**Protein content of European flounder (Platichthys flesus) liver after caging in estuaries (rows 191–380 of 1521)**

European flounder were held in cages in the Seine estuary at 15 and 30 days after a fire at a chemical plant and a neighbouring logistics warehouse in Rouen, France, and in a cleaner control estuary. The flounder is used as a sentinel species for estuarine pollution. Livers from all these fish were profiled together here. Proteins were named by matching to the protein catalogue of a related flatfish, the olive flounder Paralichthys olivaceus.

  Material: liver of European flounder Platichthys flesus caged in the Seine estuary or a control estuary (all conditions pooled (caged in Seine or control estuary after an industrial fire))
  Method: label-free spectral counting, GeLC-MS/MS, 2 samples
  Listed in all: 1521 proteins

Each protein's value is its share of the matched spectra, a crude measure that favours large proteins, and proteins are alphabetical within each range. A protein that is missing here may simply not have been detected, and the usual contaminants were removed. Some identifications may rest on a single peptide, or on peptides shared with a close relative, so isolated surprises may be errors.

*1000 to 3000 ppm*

| gene or accession | name |
| --- | --- |
| XP_019933921.1 | 40S ribosomal protein S13 |
| XP_019934972.1 | peptidyl-prolyl cis-trans isomerase B isoform X1 |
| XP_019936630.1 | 26S proteasome non-ATPase regulatory subunit 1 |
| XP_019938801.1 | histone H3.3 |
| XP_019940472.1 | actin, alpha cardiac-like |
| XP_019942643.1 | 60S acidic ribosomal protein P0 isoform X1 |
| XP_019943809.1 | pre-mRNA-processing-splicing factor 8 |
| XP_019944714.1 | phosphoglycerate mutase 1-like |
| XP_019945879.1 | glutathione S-transferase A-like |
| XP_019947039.1 | 40S ribosomal protein S12 |
| XP_019947364.1 | voltage-dependent anion-selective channel protein 2 |
| XP_019948459.1 | valine--tRNA ligase |
| XP_019949085.1 | metalloreductase STEAP4 |
| XP_019949232.1 | eIF-2-alpha kinase activator GCN1 |
| XP_019949813.1 | ATP-citrate synthase |
| XP_019950686.1 | 40S ribosomal protein S25 |
| XP_019951675.1 | eukaryotic translation initiation factor 3 subunit L isoform X1 |
| XP_019951693.1 | glycerol-3-phosphate dehydrogenase |
| XP_019952832.1 | fatty aldehyde dehydrogenase-like |
| XP_019953565.1 | cytoplasmic dynein 1 heavy chain 1 |
| XP_019954792.1 | glycine dehydrogenase (decarboxylating), mitochondrial |
| XP_019955399.1 | mitochondrial 10-formyltetrahydrofolate dehydrogenase |
| XP_019955539.1 | rab GDP dissociation inhibitor beta-like |
| XP_019956051.1 | 40S ribosomal protein S6 |
| XP_019956165.1 | protein disulfide-isomerase A5 |
| XP_019956919.1 | annexin A10 |
| XP_019957877.1 | aldehyde oxidase isoform X1 |
| XP_019958526.1 | 4-aminobutyrate aminotransferase, mitochondrial |
| XP_019958780.1 | heat shock 70 kDa protein 4 |
| XP_019962024.1 | 40S ribosomal protein S18 |
| XP_019962518.1 | desmoplakin isoform X1 |
| XP_019962884.1 | 40S ribosomal protein S3-like |
| XP_019963760.1 | fatty acid-binding protein, brain |
| XP_019964411.1 | peptidyl-prolyl cis-trans isomerase-like |
| XP_019965416.1 | 40S ribosomal protein S17 |
| XP_019965442.1 | H/ACA ribonucleoprotein complex subunit 4 |
| XP_019969068.1 | selenium-binding protein 1 |
| XP_019969629.1 | formimidoyltransferase-cyclodeaminase, partial |

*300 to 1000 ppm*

| id | protein |
| --- | --- |
| rpl31 | Large ribosomal subunit protein eL31 |
| XP_019933970.1 | annexin A2 |
| XP_019934438.1 | sorting nexin-1-like |
| XP_019934607.1 | very long-chain acyl-CoA synthetase-like |
| XP_019934744.1 | electron transfer flavoprotein subunit alpha, mitochondrial |
| XP_019935087.1 | creatine kinase U-type, mitochondrial-like |
| XP_019935560.1 | very long-chain acyl-CoA synthetase-like |
| XP_019935873.1 | cathepsin B-like |
| XP_019935897.1 | bifunctional purine biosynthesis protein PURH |
| XP_019936224.1 | 60S ribosomal protein L5 |
| XP_019936485.1 | alpha-aminoadipic semialdehyde dehydrogenase |
| XP_019936718.1 | heterogeneous nuclear ribonucleoprotein M-like isoform X1 |
| XP_019936783.1 | serine--pyruvate aminotransferase |
| XP_019937257.1 | alcohol dehydrogenase class-3 |
| XP_019937295.1 | annexin A4-like |
| XP_019937714.1 | vitamin K-dependent gamma-carboxylase isoform X1 |
| XP_019937958.1 | tricarboxylate transport protein, mitochondrial |
| XP_019938008.1 | alanine--glyoxylate aminotransferase 2, mitochondrial |
| XP_019938106.1 | cofilin-2-like |
| XP_019938176.1 | 60S ribosomal protein L28 |
| XP_019938450.1 | nucleoside diphosphate kinase A2-like |
| XP_019938632.1 | vinculin isoform X1 |
| XP_019938931.1 | ornithine aminotransferase, mitochondrial |
| XP_019938943.1 | 26S protease regulatory subunit 8 isoform X1 |
| XP_019939237.1 | 40S ribosomal protein S15a |
| XP_019939462.1 | peroxisomal acyl-coenzyme A oxidase 1 isoform X1 |
| XP_019939577.1 | endoplasmic reticulum resident protein 27 |
| XP_019939612.1 | myosin-9-like isoform X1 |
| XP_019939648.1 | myosin-11 isoform X1 |
| XP_019939808.1 | peroxiredoxin-2 |
| XP_019939956.1 | bifunctional UDP-N-acetylglucosamine 2-epimerase/N-acetylmannosamine kinase isoform X1 |
| XP_019940301.1 | CAAX prenyl protease 1 homolog |
| XP_019940562.1 | kinectin isoform X1 |
| XP_019940763.1 | histidine--tRNA ligase, cytoplasmic isoform X1 |
| XP_019940972.1 | GTP-binding nuclear protein Ran |
| XP_019941337.1 | apoptosis-inducing factor 1, mitochondrial isoform X1 |
| XP_019941387.1 | stress-induced-phosphoprotein 1 |
| XP_019941652.1 | T-complex protein 1 subunit theta isoform X1 |
| XP_019941680.1 | V-type proton ATPase catalytic subunit A-like |
| XP_019942157.1 | glutathione peroxidase 1-like |
| XP_019942304.1 | nucleolar protein 56 |
| XP_019942682.1 | cytochrome b-c1 complex subunit 1, mitochondrial |
| XP_019943053.1 | 40S ribosomal protein S24 |
| XP_019943249.1 | leukocyte elastase inhibitor-like |
| XP_019943288.1 | 40S ribosomal protein S20 |
| XP_019943823.1 | cytochrome P450 2G1-like |
| XP_019943990.1 | kynurenine 3-monooxygenase |
| XP_019944279.1 | translocon-associated protein subunit delta |
| XP_019944772.1 | serine/arginine-rich splicing factor 6-like |
| XP_019944853.1 | myosin light polypeptide 6 isoform X1 |
| XP_019944915.1 | eukaryotic translation initiation factor 2 subunit 2 |
| XP_019945128.1 | 60S ribosomal protein L10 |
| XP_019945842.1 | peroxisomal bifunctional enzyme |
| XP_019945997.1 | eukaryotic translation initiation factor 3 subunit I |
| XP_019946535.1 | 60S ribosomal protein L14 |
| XP_019946836.1 | succinate dehydrogenase [ubiquinone] flavoprotein subunit, mitochondrial |
| XP_019946985.1 | eukaryotic translation initiation factor 3 subunit H |
| XP_019947423.1 | 26S protease regulatory subunit 10B |
| XP_019947510.1 | 26S protease regulatory subunit 4 |
| XP_019947586.1 | scavenger receptor cysteine-rich type 1 protein M130-like isoform X1 |
| XP_019947993.1 | sorting nexin-5 |
| XP_019948036.1 | putative adenosylhomocysteinase 3 |
| XP_019948276.1 | heat shock cognate 71 kDa protein-like |
| XP_019949074.1 | electron transfer flavoprotein subunit beta |
| XP_019949211.1 | glutamine--fructose-6-phosphate aminotransferase [isomerizing] 1-like |
| XP_019949815.1 | 116 kDa U5 small nuclear ribonucleoprotein component |
| XP_019949883.1 | prohibitin isoform X1 |
| XP_019950181.1 | eukaryotic translation initiation factor 3 subunit D isoform X1 |
| XP_019950290.1 | 60S ribosomal protein L27 |
| XP_019950413.1 | glutathione S-transferase omega-1 |
| XP_019950692.1 | 14-3-3 protein epsilon isoform X1 |
| XP_019950715.1 | coatomer subunit delta isoform X1 |
| XP_019950738.1 | phenylalanine--tRNA ligase beta subunit isoform X1 |
| XP_019951286.1 | 60S ribosomal protein L34 |
| XP_019951310.1 | V-type proton ATPase subunit B, brain isoform |
| XP_019951644.1 | 14-3-3 protein beta/alpha-1-like |
| XP_019951687.1 | heterogeneous nuclear ribonucleoprotein A1-like isoform X1 |
| XP_019951707.1 | nascent polypeptide-associated complex subunit alpha isoform X1 |
| XP_019951731.1 | ubiquitin-like modifier-activating enzyme 1 |
| XP_019952090.1 | isoleucine--tRNA ligase, cytoplasmic |
| XP_019952741.1 | leucine--tRNA ligase, cytoplasmic |
| XP_019952903.1 | T-complex protein 1 subunit zeta |
| XP_019953119.1 | eukaryotic translation initiation factor 2 subunit 1 |
| XP_019953230.1 | protein disulfide-isomerase A6 isoform X1 |
| XP_019953276.1 | transmembrane emp24 domain-containing protein 10 |
| XP_019954347.1 | 26S protease regulatory subunit 6A |
| XP_019954474.1 | methenyltetrahydrofolate synthase domain-containing protein isoform X1 |
| XP_019954492.1 | lysine--tRNA ligase isoform X1 |
| XP_019954524.1 | 60S ribosomal protein L13 |
| XP_019954725.1 | 60S ribosomal protein L6 |
| XP_019954823.1 | putative aminopeptidase W07G4.4 |
| XP_019954878.1 | peroxisomal multifunctional enzyme type 2 |
| XP_019955080.1 | DNA damage-binding protein 1 |
| XP_019956174.1 | lambda-crystallin homolog |
| XP_019956716.1 | protein disulfide-isomerase A2-like |
| XP_019956835.1 | programmed cell death protein 4-like |
| XP_019956846.1 | mitochondrial uncoupling protein 2-like |
| XP_019957229.1 | glycerate kinase |
| XP_019957533.1 | 60S ribosomal protein L30 |
| XP_019957748.1 | nucleosome assembly protein 1-like 4 isoform X1 |
| XP_019958053.1 | 40S ribosomal protein S5 |
| XP_019958325.1 | peroxisomal sarcosine oxidase |
| XP_019958509.1 | hydroxyacid oxidase 1 |
| XP_019958527.1 | protein arginine N-methyltransferase 1 isoform X1 |
| XP_019958954.1 | cystathionine beta-synthase-like |
| XP_019959340.1 | signal recognition particle subunit SRP72 |
| XP_019959487.1 | NADH-ubiquinone oxidoreductase 75 kDa subunit, mitochondrial-like |
| XP_019959492.1 | 60S ribosomal protein L26 |
| XP_019959738.1 | glutathione S-transferase theta-3-like |
| XP_019960024.1 | 60S ribosomal protein L23 |
| XP_019960205.1 | 60S ribosomal protein L11 |
| XP_019960231.1 | APOBEC1 complementation factor-like |
| XP_019960392.1 | serine/threonine-protein phosphatase alpha-2 isoform-like |
| XP_019960913.1 | asparagine--tRNA ligase, cytoplasmic isoform X1 |
| XP_019961412.1 | radixin-like isoform X1 |
| XP_019961655.1 | puromycin-sensitive aminopeptidase |
| XP_019961698.1 | retinol dehydrogenase 3-like |
| XP_019961751.1 | ATP-binding cassette sub-family E member 1-like |
| XP_019961942.1 | 26S proteasome non-ATPase regulatory subunit 3 |
| XP_019962092.1 | ubiquitin carboxyl-terminal hydrolase 7 isoform X2 |
| XP_019962520.1 | serine/arginine-rich splicing factor 5-like |
| XP_019962972.1 | tubulin alpha chain-like |
| XP_019963319.1 | coatomer subunit beta' |
| XP_019963408.1 | cytochrome P450 2K1-like |
| XP_019964510.1 | glutaryl-CoA dehydrogenase, mitochondrial-like isoform X1 |
| XP_019964860.1 | carbonyl reductase |
| XP_019965285.1 | C-1-tetrahydrofolate synthase, cytoplasmic-like, partial |
| XP_019965415.1 | AP-2 complex subunit mu isoform X1 |
| XP_019965447.1 | collagen alpha-1(VI) chain |
| XP_019965459.1 | S-adenosylmethionine synthase |
| XP_019965504.1 | dihydropyrimidinase-related protein 2 |
| XP_019965557.1 | 60S ribosomal protein L18a |
| XP_019965815.1 | calnexin-like |
| XP_019965836.1 | 60S ribosomal protein L12 isoform X1 |
| XP_019965874.1 | probable ATP-dependent RNA helicase DDX5 isoform X1 |
| XP_019965888.1 | aldehyde dehydrogenase family 16 member A1, partial |
| XP_019965939.1 | heterogeneous nuclear ribonucleoprotein L-like |
| XP_019965995.1 | C-1-tetrahydrofolate synthase, cytoplasmic-like |
| XP_019966250.1 | maleylacetoacetate isomerase isoform X1 |
| XP_019966675.1 | dihydropyrimidine dehydrogenase |
| XP_019966771.1 | 60S ribosomal protein L21 |
| XP_019966905.1 | probable serine carboxypeptidase CPVL |
| XP_019967023.1 | 40S ribosomal protein S14 |
| XP_019967212.1 | selenium-binding protein 1-like, partial |
| XP_019967544.1 | trifunctional enzyme subunit beta, mitochondrial |
| XP_019968034.1 | eukaryotic translation initiation factor 2 subunit 3 isoform X1 |
| XP_019968349.1 | T-complex protein 1 subunit beta, partial |
| XP_019968726.1 | 2-amino-3-ketobutyrate coenzyme A ligase, mitochondrial |
| XP_019969058.1 | delta-1-pyrroline-5-carboxylate dehydrogenase, mitochondrial, partial |
| XP_019969284.1 | epidermal retinol dehydrogenase 2 isoform X1 |
| XP_019969345.1 | major vault protein-like, partial |
| XP_019969491.1 | glyceraldehyde-3-phosphate dehydrogenase |